**PP_4619 – Maleylacetoacetate isomerase, putative, Pseudomonas putida**

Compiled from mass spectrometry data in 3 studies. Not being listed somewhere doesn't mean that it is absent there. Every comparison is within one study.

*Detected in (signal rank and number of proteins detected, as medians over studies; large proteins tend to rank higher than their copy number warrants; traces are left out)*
  cultured cells [rank 1300 of 1900 (3 studies, 1100 to 1300)]

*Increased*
  1 g/L isoprenol vs glucose, in Pseudomonas putida KT2440 wild-type cells carrying plasmid pTE518: 1.9x (n=2)
  24 h vs 8 h in deepwell plates, in Pseudomonas putida KT2440 engineered strain 2595: 5.2x (n=3)
  48 h vs 8 h in deepwell plates, in Pseudomonas putida KT2440 engineered strain 2595: 5.9x (n=3)
  24 h vs 8 h in tubes, in Pseudomonas putida KT2440 engineered strain 2595: 9.3x (n=3)
  48 h vs 8 h in tubes, in Pseudomonas putida KT2440 engineered strain 2595: 14x (n=3)

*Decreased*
  gacA deletion vs parent strain, in engineered Pseudomonas putida KT2440 strain 2162 cells: 2.3x (n=4)